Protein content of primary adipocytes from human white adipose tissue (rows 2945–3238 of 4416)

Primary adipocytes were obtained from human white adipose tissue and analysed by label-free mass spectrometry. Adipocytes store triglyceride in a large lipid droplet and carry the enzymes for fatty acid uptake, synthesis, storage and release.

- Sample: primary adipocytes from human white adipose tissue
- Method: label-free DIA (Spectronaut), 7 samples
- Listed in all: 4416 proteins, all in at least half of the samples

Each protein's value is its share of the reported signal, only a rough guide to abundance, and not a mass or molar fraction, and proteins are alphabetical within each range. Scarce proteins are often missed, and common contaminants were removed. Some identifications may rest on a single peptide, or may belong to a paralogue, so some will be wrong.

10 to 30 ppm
gene,protein
AAR2,Protein AAR2 homolog
ABCC1,Multidrug resistance-associated protein 1
ABHD12,Lysophosphatidylserine lipase ABHD12
ABLIM2,Actin-binding LIM protein 2
ACBD3,Golgi resident protein GCP60
ADPGK,ADP-dependent glucokinase
AKR1B15/AKR1B10,Aldo-keto reductase family 1 member B15
AKT1,RAC-alpha serine/threonine-protein kinase
AKT1S1,Proline-rich AKT1 substrate 1
ALDH1L2,Mitochondrial 10-formyltetrahydrofolate dehydrogenase
ALDH3B1,Aldehyde dehydrogenase family 3 member B1
ALYREF,THO complex subunit 4
AMOTL2,Angiomotin-like protein 2
AMPD2,AMP deaminase 2
APOB,Apolipoprotein B-100
AQP7,Aquaporin-7
ARAF,Serine/threonine-protein kinase A-Raf
ATP13A1,Endoplasmic reticulum transmembrane helix translocase
ATP6V1C1,V-type proton ATPase subunit C 1
BLMH,Bleomycin hydrolase
BOD1L1,Biorientation of chromosomes in cell division protein 1-like 1
BPNT1,"3'(2'),5'-bisphosphate nucleotidase 1"
BRAT1,Integrator complex assembly factor BRAT1
BST2,Bone marrow stromal antigen 2
BUB3,Mitotic checkpoint protein BUB3
C18orf32,UPF0729 protein C18orf32
CAMK2G,Calcium/calmodulin-dependent protein kinase type II subunit gamma
CAPN7,Calpain-7
CARD19,Caspase recruitment domain-containing protein 19
CARM1,Histone-arginine methyltransferase CARM1
CASP8,Caspase-8
CCAR2,Cell cycle and apoptosis regulator protein 2
CCDC6,Coiled-coil domain-containing protein 6
CD2BP2,CD2 antigen cytoplasmic tail-binding protein 2
CD47,Leukocyte surface antigen CD47
CD82,CD82 antigen
CDC16,Cell division cycle protein 16 homolog
CDK11B,Cyclin-dependent kinase 11B
CHMP7,Charged multivesicular body protein 7
CLCN7,H(+)/Cl(-) exchange transporter 7
CLPX,"ATP-dependent clpX-like chaperone, mitochondrial"
COG6,Conserved oligomeric Golgi complex subunit 6
CORO1C,Coronin-1C
CPSF1,Cleavage and polyadenylation specificity factor subunit 1
CRTC1,CREB-regulated transcription coactivator 1
CRYBG1,Beta/gamma crystallin domain-containing protein 1
CST3,Cystatin-C
CTPS1,CTP synthase 1
DCTN5,Dynactin subunit 5
DDRGK1,DDRGK domain-containing protein 1
DHX15,ATP-dependent RNA helicase DHX15
DOP1B,Protein DOP1B
ECE1,Endothelin-converting enzyme 1
EEF1E1,Eukaryotic translation elongation factor 1 epsilon-1
EIF2AK2,"Interferon-induced, double-stranded RNA-activated protein kinase"
EIF2B1,Translation initiation factor eIF2B subunit alpha
EIF2B4,Translation initiation factor eIF2B subunit delta
EIF2B5,Translation initiation factor eIF2B subunit epsilon
ELANE,Neutrophil elastase
ELP3,Elongator complex protein 3
ENSG00000262304,"ENSG00000262304 readthrough, FGGY_N domain-containing protein"
EPB41L5,Band 4.1-like protein 5
EPM2A,Laforin
ERGIC3,Endoplasmic reticulum-Golgi intermediate compartment protein 3
EXD2,Exonuclease 3'-5' domain-containing protein 2
EXOC8,Exocyst complex component 8
FBXO17,F-box only protein 17
FIS1,Mitochondrial fission 1 protein
FLNC,Filamin-C
GABARAP,Gamma-aminobutyric acid receptor-associated protein
GABARAPL1,Gamma-aminobutyric acid receptor-associated protein-like 1
GALE,UDP-glucose 4-epimerase
GASK1B,Golgi-associated kinase 1B
GEMIN5,Gem-associated protein 5
GGA1,ADP-ribosylation factor-binding protein GGA1
GLTP,Glycolipid transfer protein
GOLGA3,Golgin subfamily A member 3
GOLPH3,Golgi phosphoprotein 3
GOSR1,Golgi SNAP receptor complex member 1
GPN1,GPN-loop GTPase 1
GPX7,Glutathione peroxidase 7
GTF2I,General transcription factor II-I
GUK1,Guanylate kinase
HEATR5A,HEAT repeat-containing protein 5A
HECTD1,E3 ubiquitin-protein ligase HECTD1
HECTD3,E3 ubiquitin-protein ligase HECTD3
HMGN2,Non-histone chromosomal protein HMG-17
HOOK3,Protein Hook homolog 3
HPRT1,Hypoxanthine-guanine phosphoribosyltransferase
HSPA14,Heat shock 70 kDa protein 14
HSPA1L,Heat shock 70 kDa protein 1-like
HSPBP1,Hsp70-binding protein 1
HTT,Huntingtin
IFRD2,Interferon-related developmental regulator 2
ILRUN,Protein ILRUN
IMPDH1,Inosine-5'-monophosphate dehydrogenase 1
IQSEC1,IQ motif and SEC7 domain-containing protein 1
ITCH,E3 ubiquitin-protein ligase Itchy homolog
JAK1,Tyrosine-protein kinase JAK1
KANK1,KN motif and ankyrin repeat domain-containing protein 1
KIF1C,Kinesin-like protein KIF1C
KIF2A,Kinesin-like protein KIF2A
KLHL22,Kelch-like protein 22
LCLAT1,Lysocardiolipin acyltransferase 1
LIMA1,LIM domain and actin-binding protein 1
LRRC40,Leucine-rich repeat-containing protein 40
LRRFIP2,Leucine-rich repeat flightless-interacting protein 2
LSM7,U6 snRNA-associated Sm-like protein LSm7
MAN2C1,Alpha-mannosidase 2C1
MAP1LC3B2/MAP1LC3B,Microtubule-associated protein 1 light chain 3 beta 2
MAPT,Microtubule-associated protein tau
MCAT,"Malonyl-CoA-acyl carrier protein transacylase, mitochondrial"
MCRIP1,Mapk-regulated corepressor-interacting protein 1
MECP2,Methyl-CpG-binding protein 2
METTL26,Methyltransferase-like 26
MFF,Mitochondrial fission factor
MID1,E3 ubiquitin-protein ligase Midline-1
MINPP1,Multiple inositol polyphosphate phosphatase 1
MPRIP,"Isoform of Q6WCQ1, Myosin phosphatase Rho-interacting protein"
MPZL1,Myelin protein zero-like protein 1
MRPL15,Large ribosomal subunit protein uL15m
MRPL23,Large ribosomal subunit protein uL23m
MRPL3,Large ribosomal subunit protein uL3m
MRPL4,Large ribosomal subunit protein uL4m
MRPL50,Large ribosomal subunit protein mL50
MRPS15,Small ribosomal subunit protein uS15m
MRPS18B,Small ribosomal subunit protein mS40
MRPS26,Small ribosomal subunit protein mS26
MRPS34,Small ribosomal subunit protein mS34
MRPS6,Small ribosomal subunit protein bS6m
MSI2,RNA-binding protein Musashi homolog 2
MTHFS,5-formyltetrahydrofolate cyclo-ligase
MTMR12,Myotubularin-related protein 12
MXRA8,Matrix remodeling-associated protein 8
MYLK,"Myosin light chain kinase, smooth muscle"
MYO5A,Unconventional myosin-Va
NDRG3,Protein NDRG3
NDUFAF2,NADH dehydrogenase [ubiquinone] 1 alpha subcomplex assembly factor 2
NDUFAF7,"Protein arginine methyltransferase NDUFAF7, mitochondrial"
NECTIN2,Nectin-2
NFIC,Nuclear factor 1 C-type
NFKB1,Nuclear factor NF-kappa-B p105 subunit
NISCH,Nischarin
NME4,"Nucleoside diphosphate kinase, mitochondrial"
NOP10,H/ACA ribonucleoprotein complex subunit 3
NTPCR,Cancer-related nucleoside-triphosphatase
NUBPL,Iron-sulfur cluster transfer protein NUBPL
NUDT8,Mitochondrial coenzyme A diphosphatase NUDT8
NUDT9,"ADP-ribose pyrophosphatase, mitochondrial"
NUMA1,Nuclear mitotic apparatus protein 1
NUP160,Nuclear pore complex protein Nup160
OGFR,Opioid growth factor receptor
OPA3,Optic atrophy 3 protein
OR2A14,Olfactory receptor
OS9,Protein OS-9
OSBPL8,Oxysterol-binding protein-related protein 8
OSTM1,Osteopetrosis-associated transmembrane protein 1
OXLD1,Oxidoreductase-like domain-containing protein 1
PACS1,Phosphofurin acidic cluster sorting protein 1
PANK3,Pantothenate kinase 3
PARS2,"Probable proline--tRNA ligase, mitochondrial"
PCNT,Pericentrin
PDE4DIP,Myomegalin
PDPR,"Pyruvate dehydrogenase phosphatase regulatory subunit, mitochondrial"
PEX3,Peroxisomal biogenesis factor 3
PFDN5,Prefoldin subunit 5
PFN2,Profilin-2
PHLDB2,Pleckstrin homology-like domain family B member 2
PHYHD1,Phytanoyl-CoA dioxygenase domain-containing protein 1
PIP4P2,"Type 2 phosphatidylinositol 4,5-bisphosphate 4-phosphatase"
PIP5K1C,Phosphatidylinositol 4-phosphate 5-kinase type-1 gamma
PIR,Pirin
PLCB3,"1-phosphatidylinositol 4,5-bisphosphate phosphodiesterase beta-3"
PLEKHF1,Pleckstrin homology domain-containing family F member 1
PLXNA2,Plexin-A2
PLXNB1,Plexin-B1
PLXND1,Plexin-D1
PNKD,Probable thioesterase PNKD
PNPLA8,Calcium-independent phospholipase A2-gamma
POLR2L,"DNA-directed RNA polymerases I, II, and III subunit RPABC5"
PPCDC,Phosphopantothenoylcysteine decarboxylase
PPP1R12A,Protein phosphatase 1 regulatory subunit 12A
PPP1R2,Protein phosphatase inhibitor 2
PPP2R5C,Serine/threonine-protein phosphatase 2A 56 kDa regulatory subunit gamma isoform
PPP6C,Serine/threonine-protein phosphatase 6 catalytic subunit
PREPL,Prolyl endopeptidase-like
PRKRA,Interferon-inducible double-stranded RNA-dependent protein kinase activator A
PRNP,Major prion protein
PRPF19,Pre-mRNA-processing factor 19
PRPH,Peripherin
PRRC1,Protein PRRC1
PTPN1,Tyrosine-protein phosphatase non-receptor type 1
PTPN12,Tyrosine-protein phosphatase non-receptor type 12
PTRH1,Peptidyl-tRNA hydrolase
QPCTL,Glutaminyl-peptide cyclotransferase-like protein
RAB22A,Ras-related protein Rab-22A
RAB3GAP1,Rab3 GTPase-activating protein catalytic subunit
RABL6,Rab-like protein 6
RAD50,DNA repair protein RAD50
RASA3,Ras GTPase-activating protein 3
RBBP7,Histone-binding protein RBBP7
RBM3,RNA-binding protein 3
RBPMS,RNA-binding protein with multiple splicing
RFT1,Man(5)GlcNAc(2)-PP-dolichol translocation protein RFT1
RHAG,Ammonium transporter Rh type A
RHOT2,Mitochondrial Rho GTPase 2
RILP,Rab-interacting lysosomal protein
RILPL1,RILP-like protein 1
RNF14,E3 ubiquitin-protein ligase RNF14
RNF170,E3 ubiquitin-protein ligase RNF170
RNF181,E3 ubiquitin-protein ligase RNF181
RPL37A,Large ribosomal subunit protein eL43
RTCA,RNA 3'-terminal phosphate cyclase
SAMHD1,Deoxynucleoside triphosphate triphosphohydrolase SAMHD1
SARNP,SAP domain-containing ribonucleoprotein
SDF2,Stromal cell-derived factor 2
SDSL,Serine dehydratase-like
SEPTIN8,Septin-8
SERPINB8,Serpin B8
SERPINF1,Pigment epithelium-derived factor
SHC1,SHC-transforming protein 1
SIDT2,SID1 transmembrane family member 2
SIGMAR1,Sigma non-opioid intracellular receptor 1
SIPA1,Signal-induced proliferation-associated protein 1
SIRT2,NAD-dependent protein deacetylase sirtuin-2
SLC11A2,Natural resistance-associated macrophage protein 2
SLC16A1,Monocarboxylate transporter 1
SLC39A10,Zinc transporter ZIP10
SLC9A6,Sodium/hydrogen exchanger 6
SLFN5,Schlafen family member 5
SMAD2,Mothers against decapentaplegic homolog 2
SNX27,Sorting nexin-27
SORBS3,Vinexin
SOS1,Son of sevenless homolog 1
SPECC1,Cytospin-B
SPG21,Maspardin
SRP14,Signal recognition particle 14 kDa protein
SRR,Serine racemase
SRSF2,Serine/arginine-rich splicing factor 2
SRSF9,Serine/arginine-rich splicing factor 9
STAT2,Signal transducer and activator of transcription 2
STK25,Serine/threonine-protein kinase 25
STK38,Serine/threonine-protein kinase 38
STK38L,Serine/threonine-protein kinase 38-like
STRN,Striatin
STS,Steryl-sulfatase
STX16,Syntaxin-16
SUMF1,Formylglycine-generating enzyme
SUN2,SUN domain-containing protein 2
TACC1,Transforming acidic coiled-coil-containing protein 1
TAPT1,Transmembrane anterior posterior transformation protein 1 homolog
TBC1D2B,TBC1 domain family member 2B
TBC1D5,TBC1 domain family member 5
THOC2,THO complex subunit 2
THYN1,Thymocyte nuclear protein 1
TMEM143,Transmembrane protein 143
TMEM160,Transmembrane protein 160
TOMM20,Mitochondrial import receptor subunit TOM20 homolog
TOMM5,Mitochondrial import receptor subunit TOM5 homolog
TP53I3,Quinone oxidoreductase PIG3
TP53RK,EKC/KEOPS complex subunit TP53RK
TRAPPC2L,Trafficking protein particle complex subunit 2-like protein
TRAPPC9,Trafficking protein particle complex subunit 9
TRIM56,E3 ubiquitin-protein ligase TRIM56
TTC1,Tetratricopeptide repeat protein 1
TTC9C,Tetratricopeptide repeat protein 9C
TUBGCP3,Gamma-tubulin complex component 3
TXNDC9,Thioredoxin domain-containing protein 9
TXNRD2,"Thioredoxin reductase 2, mitochondrial"
UBA2,SUMO-activating enzyme subunit 2
UBE2J1,Ubiquitin-conjugating enzyme E2 J1
UBE2Q1,Ubiquitin-conjugating enzyme E2 Q1
UBFD1,Ubiquitin domain-containing protein UBFD1
UBL3,Ubiquitin-like protein 3
UBR1,E3 ubiquitin-protein ligase UBR1
UBXN4,UBX domain-containing protein 4
UGGT2,UDP-glucose:glycoprotein glucosyltransferase 2
USP15,Ubiquitin carboxyl-terminal hydrolase 15
VAMP7,Vesicle-associated membrane protein 7
VMA22,Vacuolar ATPase assembly protein VMA22
VPS26B,Vacuolar protein sorting-associated protein 26B
VPS33B,Vacuolar protein sorting-associated protein 33B
VPS39,Vam6/Vps39-like protein
VPS4A,Vacuolar protein sorting-associated protein 4A
VPS53,Vacuolar protein sorting-associated protein 53 homolog
VTI1A,Vesicle transport through interaction with t-SNAREs homolog 1A
VWA5A,von Willebrand factor A domain-containing protein 5A
WDR91,WD repeat-containing protein 91
XPNPEP3,Xaa-Pro aminopeptidase 3
XPO4,Exportin-4
YIPF5,Protein YIPF5
ZBTB16,Zinc finger and BTB domain-containing protein 16
ZC3H7B,Zinc finger CCCH domain-containing protein 7B
ZRANB2,Zinc finger Ran-binding domain-containing protein 2